== RHTO_06092 (Translation initiation factor eIF-2 beta subunit) in Rhodotorula toruloides ==

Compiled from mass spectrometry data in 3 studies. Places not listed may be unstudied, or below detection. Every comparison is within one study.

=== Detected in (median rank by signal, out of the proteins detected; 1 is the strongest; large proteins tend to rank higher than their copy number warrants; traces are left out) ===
* cultured cells	no. 710 of 2800 (3 studies, 620 to 970)

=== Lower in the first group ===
* Rhodotorula toruloides cells grown on xylose in batch bioreactors; 120 h stationary phase vs 48 h exponential phase: 1.6× (n=3)
* Rhodotorula toruloides cells grown on xylose in batch bioreactors; 168 h late stationary phase vs 48 h exponential phase: 1.7× (n=3)